## atpG, ATP synthase gamma chain, Helicobacter pylori

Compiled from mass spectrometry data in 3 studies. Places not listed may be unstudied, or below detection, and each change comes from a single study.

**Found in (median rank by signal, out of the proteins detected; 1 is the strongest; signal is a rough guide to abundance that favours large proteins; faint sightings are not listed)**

- cultured cells [no. 290 of 1100 (3 studies, 190 to 330)]

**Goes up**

- shaving supernatant of live Helicobacter pylori strain J99 cells; trypsin shaving vs no trypsin, 10 min, unfixed cells: 2× (n=4)
- shaving supernatant of live Helicobacter pylori strain J99 cells; trypsin shaving vs no trypsin, 20 min, unfixed cells: 2.5× (n=4)

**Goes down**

- shaving supernatant of live Helicobacter pylori strain J99 cells; trypsin shaving vs no trypsin, 10 min, PFA-fixed cells: 1.7× (n=4)